**Chlorocebus sabaeus THOC5 (THO complex 5)**

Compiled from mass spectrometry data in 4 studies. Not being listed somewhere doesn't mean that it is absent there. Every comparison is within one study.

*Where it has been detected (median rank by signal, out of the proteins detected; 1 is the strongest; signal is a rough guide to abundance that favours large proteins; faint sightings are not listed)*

- Vero E6 cells  no. 990 of 5100 (2 studies, 720 to 1300)
- Vero E6 cells (Chlorocebus sabaeus with Severe acute respiratory syndrome coronavirus 2)  no. 1300 of 4400 (3 studies, 560 to 3100)
- COS-7 cells  no. 3000 of 7900 (1 study)